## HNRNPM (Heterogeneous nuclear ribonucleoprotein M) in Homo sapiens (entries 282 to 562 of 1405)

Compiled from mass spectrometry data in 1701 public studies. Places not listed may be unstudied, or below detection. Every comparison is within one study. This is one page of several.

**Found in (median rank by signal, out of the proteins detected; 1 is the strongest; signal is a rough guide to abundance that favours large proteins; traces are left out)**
RC-K8 cells [no. 110 of 7800 (1 study)]
MM.1S cells [no. 96 of 5600 (8 studies, middle half 67 to 130)]
WM-266-4 cells [no. 64 of 2500 (1 study)]
fibroblasts (Homo sapiens with human cytomegalovirus) [no. 100 of 6600 (1 study)]
prostate cancer cells [no. 87 of 4500 (4 studies, 31 to 150)]
activated CD4+ T cells [no. 76 of 3400 (1 study)]
lung airway cells [no. 50 of 1500 (1 study)]
HMy2.C1R cells [no. 120 of 7700 (1 study)]
SUM159PT cells [no. 98 of 5600 (6 studies, 26 to 240)]
intermediate monocytes [no. 84 of 4100 (1 study)]
A2780 cells [no. 100 of 6100 (4 studies, 63 to 120)]
Jurkat cells [no. 93 of 5000 (20 studies, middle half 55 to 150)]
BT40 cells [no. 90 of 4600 (1 study)]
iPSC-derived midbrain progenitor cells [no. 110 of 6700 (1 study)]
AMO-1 cells [no. 84 of 3900 (2 studies, 21 to 150)]
brain endothelial cells [no. 120 of 8500 (1 study)]
2102Ep cells [no. 78 of 3200 (1 study)]
DKFZ-BT66 cells [no. 100 of 5700 (1 study)]
THP-1 macrophages (Homo sapiens with Vaccinia virus) [no. 120 of 7200 (1 study)]
PC-3 cells [no. 110 of 5800 (10 studies, middle half 85 to 210)]
endothelial colony forming cells [no. 130 of 8300 (1 study)]
MO3.13 cells [no. 57 of 1700 (4 studies, 41 to 120)]
stem cell-derived islets [no. 96 of 4700 (1 study)]
MV4-11 cells [no. 110 of 6300 (6 studies, 50 to 310)]
Panc 10.05 cells [no. 100 of 5500 (1 study)]
A375R cells [no. 110 of 5600 (1 study)]
stem cell-derived cardiomyocyte aggregates [no. 90 of 4000 (1 study)]
skin tumor [no. 85 of 3500 (2 studies, 43 to 130)]
iPSC-derived cardiomyocyte differentiation culture [no. 95 of 4400 (1 study)]
NT2-D1 cells [no. 100 of 4800 (1 study)]
SK-OV-3 cells [no. 84 of 3400 (6 studies, 33 to 170)]
BLM cells [no. 130 of 7700 (1 study)]
astrocytes [no. 92 of 4000 (3 studies, 57 to 280)]
MDA-MB-436 cells [no. 59 of 1600 (1 study)]
Ishikawa cells [no. 110 of 5400 (2 studies, 20 to 190)]
hematopoietic stem cells [no. 87 of 3500 (1 study)]
CD4+ T cells [no. 77 of 2700 (5 studies, 19 to 100)]
lentoid bodies [no. 140 of 8700 (1 study)]
K562 cells [no. 120 of 5900 (24 studies, middle half 94 to 150)]
OVCAR-3 cells [no. 130 of 7300 (3 studies, 87 to 190)]
peripheral blood mononuclear cells [no. 120 of 5900 (5 studies, 3 to 590)]
ovarian carcinoma [no. 100 of 4400 (1 study)]
A375 cells [no. 110 of 5600 (16 studies, middle half 90 to 160)]
BT-474 cells [no. 120 of 5800 (4 studies, 32 to 160)]
ERα-CALUX cells [no. 100 of 4700 (1 study)]
ovarian tumor [no. 130 of 7300 (3 studies, 42 to 260)]
MDA-MB-231 cells [no. 98 of 4100 (40 studies, middle half 53 to 180)]
LPS141 cells [no. 120 of 6600 (1 study)]
Patu-T cells [no. 80 of 2800 (1 study)]
SeAx cells [no. 90 of 3500 (1 study)]
A-498 cells [no. 110 of 5300 (2 studies, 61 to 160)]
TT cells [no. 140 of 8100 (1 study)]
HaCaT cells [no. 77 of 2500 (9 studies, middle half 66 to 86)]
SW480 cells [no. 120 of 6500 (9 studies, middle half 78 to 160)]
MelJuSo cells [no. 110 of 5000 (2 studies, 76 to 140)]
kidney endothelial cells [no. 140 of 8500 (1 study)]
THP-1 cells (Homo sapiens with Mycobacterium marinum) [no. 86 of 3100 (1 study)]
NB1 cells [no. 140 of 8300 (2 studies, 130 to 160)]
EA.hy926 cells [no. 140 of 7900 (2 studies, 100 to 180)]
HEL cells [no. 120 of 5500 (1 study)]
iPSC-derived endothelial cells [no. 130 of 6700 (1 study)]
IGROV1 cells [no. 110 of 5200 (1 study)]
lung endothelial cells [no. 150 of 8500 (1 study)]
breast tumor [no. 91 of 3200 (9 studies, middle half 79 to 100)]
143B cells [no. 110 of 4500 (1 study)]
PNT1A cells [no. 120 of 5300 (1 study)]
SU.86.86 cells [no. 140 of 7900 (1 study)]
LNCaP AI cells [no. 130 of 6700 (1 study)]
pleura [no. 120 of 5500 (1 study)]
pancreatic β-like cell spheroids [no. 79 of 2400 (1 study)]
melanoma tumor [no. 85 of 2700 (1 study)]
iPSC-derived astrocytes [no. 140 of 6800 (4 studies, 70 to 260)]
SUP-T1 cells [no. 85 of 2700 (2 studies, 49 to 120)]
KM12SM cells [no. 130 of 6700 (1 study)]
dentate gyrus [no. 120 of 4900 (1 study)]
MOLM-13 cells [no. 120 of 4800 (4 studies, 52 to 160)]
MDA-MB-231-LM2 cells [no. 120 of 5600 (1 study)]
H441 cells [no. 140 of 7600 (3 studies, 100 to 170)]
THP-1 cells [no. 110 of 4400 (20 studies, middle half 70 to 130)]
nasal epithelium ALI culture [no. 110 of 4300 (1 study)]
cardiac endothelial cells [no. 150 of 8400 (1 study)]
mesangial cells [no. 140 of 6800 (1 study)]
trophoblast stem cells [no. 120 of 5200 (2 studies, 52 to 190)]
MCF7 cells [no. 110 of 4100 (38 studies, middle half 77 to 160)]
KM12C cells [no. 140 of 6800 (1 study)]
MCF7 and T47D cells [no. 150 of 7400 (1 study)]
H1688 cells [no. 80 of 2200 (1 study)]
liver endothelial cells [no. 160 of 8400 (1 study)]
Ramos cells [no. 120 of 4500 (5 studies, 45 to 180)]
Huh7 xenograft tumor (Homo sapiens with Mus musculus) [no. 120 of 4400 (1 study)]
HLE-B3 cells [no. 120 of 4600 (1 study)]
monocytes [no. 94 of 2900 (4 studies, 76 to 280)]
PC-3 and PC-3M cells [no. 89 of 2600 (1 study)]
NLF cells [no. 100 of 3600 (1 study)]
JHOC-5 cells [no. 140 of 6900 (2 studies, 99 to 190)]
NCI-H23 cells [no. 130 of 5400 (2 studies, 85 to 170)]
H292 cells [no. 72 of 1700 (1 study)]
midbrain organoids [no. 120 of 4400 (2 studies, 97 to 140)]
nasal epithelium ALI culture (Homo sapiens with Severe acute respiratory syndrome coronavirus 2) [no. 120 of 4300 (1 study)]
fibroblasts [no. 130 of 5700 (6 studies, 55 to 240)]
HCC827 cells [no. 120 of 4500 (2 studies, 50 to 190)]
LX-2 cells [no. 150 of 7300 (2 studies, 59 to 240)]
MKN cells [no. 84 of 2200 (1 study)]
LS174T cells [no. 120 of 4700 (2 studies, 83 to 160)]
COR-L24 cells [no. 160 of 8500 (1 study)]
naive B cells [no. 100 of 3300 (2 studies, 64 to 140)]
hepatic stellate cells [no. 140 of 6400 (1 study)]
BeWo b30 cells [no. 110 of 4000 (1 study)]
OE33 cells [no. 120 of 4600 (2 studies, 42 to 200)]
HUVEC [no. 140 of 6000 (7 studies, 78 to 240)]
AC16 cells [no. 150 of 6500 (2 studies, 100 to 190)]
iPSC-derived dopaminergic neurons [no. 170 of 8800 (1 study)]
AsPC-1 cells [no. 120 of 4000 (3 studies, 88 to 130)]
HBEC3-KT cells [no. 130 of 4600 (1 study)]
HPAC cells [no. 91 of 2400 (3 studies, 88 to 120)]
NCH82 cells [no. 95 of 2600 (1 study)]
H4 cells [no. 130 of 5100 (1 study)]
Caco-2 cells [no. 130 of 4500 (7 studies, 43 to 830)]
MCF7-TR cells [no. 67 of 1300 (1 study)]
LNCaP cells [no. 130 of 5000 (8 studies, middle half 72 to 200)]
ascending colon [no. 90 of 2300 (1 study)]
H1299 cells [no. 160 of 7300 (3 studies, 130 to 1400)]
SK-MEL-239 cells [no. 130 of 4700 (1 study)]
pluripotent stem cells [no. 140 of 5600 (1 study)]
iPSC-derived cardioids [no. 130 of 4600 (1 study)]
iPSC-derived cortical neurons [no. 140 of 5500 (2 studies, 93 to 190)]
hCMEC/D3 cells [no. 140 of 5500 (2 studies, 95 to 190)]
aortic endothelial cells [no. 150 of 6100 (2 studies, 140 to 160)]
HepG2 cells [no. 140 of 5700 (22 studies, middle half 91 to 190)]
C-33 A cells [no. 71 of 1400 (1 study)]
C3A cells [no. 110 of 3400 (1 study)]
imBMEP-A cells [no. 110 of 3500 (1 study)]
mobilized peripheral blood CD34+ cells [no. 180 of 8300 (1 study)]
LN-229 cells [no. 86 of 2000 (2 studies, 74 to 98)]
bronchial epithelial cells (Homo sapiens with Severe acute respiratory syndrome coronavirus 2) [no. 140 of 5400 (1 study)]
enteroids [no. 160 of 6300 (1 study)]
92-1 cells [no. 110 of 2900 (1 study)]
induced hepatocytes [no. 150 of 5900 (1 study)]
A549 cells [no. 160 of 6200 (33 studies, middle half 80 to 250)]
SiHa cells (Homo sapiens with Human papillomavirus type 16) [no. 120 of 3900 (1 study)]
A549 cells (Homo sapiens with Influenza A virus) [no. 170 of 7100 (4 studies, 22 to 320)]
MNT-1 cells [no. 150 of 5800 (2 studies, 77 to 220)]
HPNE cells [no. 100 of 2600 (2 studies, 61 to 140)]
SW1990 cells [no. 170 of 7000 (1 study)]
brain microvascular endothelial cells [no. 140 of 4900 (5 studies, 120 to 250)]
U251 cells [no. 150 of 5400 (3 studies, 140 to 240)]
bronchial epithelial cells (Homo sapiens with Severe acute respiratory syndrome-related coronavirus) [no. 150 of 5400 (1 study)]
kidney stone [no. 40 of 400 (1 study)]
B cells [no. 110 of 2900 (3 studies, 39 to 170)]
ARPE-19 cells [no. 160 of 6600 (2 studies, 79 to 250)]
HEK293A cells [no. 130 of 4400 (1 study)]
cortical neurons [no. 94 of 2200 (1 study)]
HT-29 cells [no. 170 of 7100 (6 studies, 63 to 360)]
endothelial cells [no. 110 of 2700 (2 studies, 98 to 110)]
mammary epithelial and breast cancer cell lines [no. 130 of 4300 (1 study)]
colorectal cancer organoids [no. 140 of 4600 (4 studies, 130 to 210)]
SUIT-2 cells [no. 98 of 2300 (2 studies, 73 to 120)]
Huh1 cells [no. 160 of 5900 (2 studies, 75 to 240)]
bronchial epithelial cells [no. 120 of 3700 (3 studies, 58 to 150)]
pancreatic ductal adenocarcinoma cells [no. 78 of 1400 (1 study)]
OVCAR-8 cells [no. 160 of 6000 (3 studies, 55 to 160)]
bone marrow stromal stem cells [no. 120 of 3700 (1 study)]
iPSC-derived cardiomyocytes [no. 140 of 4600 (8 studies, middle half 65 to 180)]
AML blasts [no. 160 of 5800 (2 studies, 66 to 250)]
PANC-1 cells [no. 130 of 3800 (10 studies, middle half 90 to 170)]
brain organoids (Homo sapiens with Oropouche virus) [no. 150 of 5200 (1 study)]
HBLAK cells [no. 100 of 2400 (1 study)]
U2OS cells [no. 140 of 4800 (20 studies, middle half 66 to 190)]
differentiated neural progenitor cells [no. 160 of 5900 (1 study)]
distal colon [no. 83 of 1600 (1 study)]
trophectoderm stem cells [no. 120 of 3000 (1 study)]
451Lu cells [no. 130 of 4000 (1 study)]
ECRF24 cells [no. 120 of 3300 (1 study)]
UM-UC-3 cells [no. 140 of 4100 (2 studies, 100 to 170)]
OCI cells [no. 110 of 2900 (1 study)]
A549 cells (Homo sapiens with Severe acute respiratory syndrome coronavirus 2) [no. 140 of 4100 (4 studies, 72 to 460)]
AML cells [no. 160 of 5800 (4 studies, 87 to 240)]
VCaP cells [no. 170 of 6300 (2 studies, 57 to 280)]
monocytes (Homo sapiens with Zika virus) [no. 120 of 2800 (1 study)]
prostate tumor xenograft [no. 84 of 1500 (1 study)]
MFM223 and MDA-MB-231 cells [no. 180 of 6900 (1 study)]
H460 cells [no. 150 of 4800 (2 studies, 140 to 160)]
blood outgrowth endothelial cells [no. 200 of 8300 (1 study)]
LGG275 astrocytoma cells [no. 160 of 5300 (1 study)]
GAMG cells [no. 180 of 7000 (2 studies, 110 to 260)]
RPTEC/TERT1 cells [no. 130 of 3300 (2 studies, 110 to 150)]
thyroid gland [no. 140 of 4000 (3 studies, 130 to 170)]
PEO1 cells [no. 180 of 6300 (1 study)]
proximal colon [no. 87 of 1600 (1 study)]
T47D cells [no. 140 of 4300 (8 studies, middle half 96 to 170)]
H226 cells [no. 120 of 3100 (1 study)]
U-87 MG cells [no. 160 of 5200 (4 studies, 100 to 1300)]
BE(2)-C cells [no. 160 of 5400 (2 studies, 100 to 230)]
WPMY-1 cells [no. 120 of 3100 (1 study)]
bone marrow plasma cells [no. 160 of 4900 (2 studies, 41 to 270)]
lung microvascular endothelial cells [no. 150 of 4600 (1 study)]
epithelial cells [no. 120 of 2900 (1 study)]
intestinal organoids [no. 78 of 1200 (2 studies, 76 to 79)]
ACHN cells [no. 130 of 3400 (1 study)]
prostate tumor orthograft (Homo sapiens with Mus musculus) [no. 120 of 3000 (1 study)]
differentiated SH-SY5Y cells [no. 83 of 1300 (1 study)]
HepAD38 cells [no. 150 of 4400 (1 study)]
CD8+ CAR-T cells [no. 180 of 6400 (1 study)]
AGS cells [no. 170 of 5300 (3 studies, 130 to 190)]
iPSC-derived macrophages [no. 150 of 4500 (4 studies, 120 to 550)]
EGI-1 cells [no. 180 of 5800 (1 study)]
ES-2 cells [no. 160 of 4800 (1 study)]
exocrine pancreas parenchyma [no. 120 of 2500 (1 study)]
HCA2 fibroblasts [no. 100 of 2000 (1 study)]
leukemic stem/progenitor cells [no. 210 of 7800 (1 study)]
colon cancer cells [no. 180 of 6100 (1 study)]
hTERT-BJ-5ta fibroblasts [no. 110 of 2300 (1 study)]
IMR-32 cells [no. 130 of 3200 (1 study)]
NUGC cells [no. 110 of 2200 (1 study)]
SK-BR-3 cells [no. 180 of 5600 (3 studies, 140 to 190)]
MCF10A cells [no. 140 of 3400 (11 studies, middle half 110 to 180)]
cholangiocytes [no. 210 of 7500 (1 study)]
synovial membrane [no. 200 of 7000 (1 study)]
NBL-S cells [no. 150 of 3900 (1 study)]
LUHMES cells [no. 160 of 4700 (2 studies, 140 to 190)]
kidney tubules [no. 170 of 5000 (1 study)]
alveoli [no. 90 of 1400 (1 study)]
NCI-H2030 cells [no. 180 of 5600 (2 studies)]
umbilical vein endothelial cells [no. 160 of 4100 (6 studies, 63 to 240)]
HD-MB03 cells [no. 160 of 4300 (2 studies, 120 to 200)]
dermal microvascular endothelial cells [no. 200 of 6700 (2 studies, 150 to 250)]
CHLA-266 cells [no. 130 of 2700 (1 study)]
CD8+ T cells [no. 120 of 2400 (4 studies, 89 to 400)]
hTERT RPE-1 cells [no. 210 of 7100 (3 studies, 110 to 280)]
teratoma [no. 140 of 3400 (1 study)]
OV231 cells [no. 210 of 7200 (1 study)]
skin fibroblasts [no. 160 of 3900 (10 studies, middle half 110 to 310)]
MUTZ-3 cells [no. 160 of 4200 (1 study)]
NIH:OVCAR-3 cells [no. 170 of 4900 (1 study)]
SK-MEL-2 cells [no. 200 of 6600 (1 study)]
frontal lobe [no. 140 of 3000 (1 study)]
HFFF-TERT fibroblasts (Homo sapiens with human cytomegalovirus) [no. 190 of 5800 (1 study)]
jejunal enteroids [no. 210 of 6700 (1 study)]
RT-112 cells [no. 130 of 2600 (2 studies, 39 to 220)]
low-density neutrophils [no. 140 of 3200 (1 study)]
ChiPS4 cells [no. 160 of 3900 (1 study)]
HPAF-II cells [no. 130 of 2700 (3 studies, 65 to 140)]
triple-negative breast cancer cells [no. 120 of 2300 (1 study)]
NCI-H1650 cells [no. 150 of 3300 (1 study)]
keratinocytes [no. 160 of 4100 (6 studies, 82 to 500)]
T cells [no. 160 of 3700 (7 studies, 61 to 660)]
HPDE cells [no. 130 of 2500 (1 study)]
CHP-212 cells [no. 110 of 1900 (1 study)]
kidney tubulointerstitium [no. 210 of 6800 (1 study)]
RPE1 cells [no. 140 of 3000 (6 studies, 84 to 450)]
OV81.2 cells [no. 220 of 7200 (1 study)]
coronary artery endothelial cells [no. 160 of 3900 (4 studies, 110 to 430)]
PL45 cells [no. 130 of 2500 (1 study)]
colon [no. 160 of 3500 (10 studies, middle half 110 to 220)]
skeletal muscle organoids [no. 80 of 920 (1 study)]
Capan-2 cells [no. 130 of 2400 (3 studies, 88 to 190)]
kidney cortex [no. 150 of 3100 (3 studies, 130 to 270)]
lung tumor [no. 180 of 4700 (5 studies, 84 to 220)]
UPMM3 cells [no. 150 of 3200 (1 study)]
colorectal adenoma [no. 190 of 5200 (2 studies, 160 to 230)]
cartilage chondrocytes [no. 150 of 3100 (1 study)]
head and neck squamous cell carcinoma tumor [no. 260 of 9200 (1 study)]
pancreatic cancer cells [no. 210 of 6300 (3 studies, 14 to 220)]
SK-N-BE(2) cells [no. 220 of 6600 (2 studies, 37 to 400)]
organotypic epidermis [no. 220 of 6700 (1 study)]
THP-1 macrophages [no. 170 of 4000 (10 studies, middle half 84 to 290)]
air-liquid interface bronchial epithelial cultures (Homo sapiens with Rhinovirus C) [no. 120 of 1900 (1 study)]
articular chondrocytes [no. 230 of 7200 (1 study)]
foreskin fibroblasts [no. 150 of 3000 (3 studies, 95 to 200)]
iPSC-derived midbrain dopaminergic neurons [no. 230 of 6800 (2 studies, 180 to 280)]
A549 cells (Homo sapiens with Influenza B virus) [no. 200 of 5300 (1 study)]
patient-derived glioblastoma cells [no. 180 of 4100 (1 study)]
SiHa cells [no. 110 of 1400 (1 study)]
pancreatic tumor [no. 200 of 5100 (4 studies, 110 to 290)]
A549-ACE2 cells (Homo sapiens with Severe acute respiratory syndrome-related coronavirus) [no. 210 of 5700 (1 study)]
oral squamous cell carcinoma [no. 190 of 4600 (1 study)]
colon organoids [no. 160 of 3300 (3 studies, 150 to 180)]
HUVEC-CS cells [no. 220 of 5900 (1 study)]
skin-derived mast cells [no. 180 of 4100 (1 study)]
placental villi [no. 160 of 3200 (1 study)]
terminal ileum [no. 110 of 1500 (1 study)]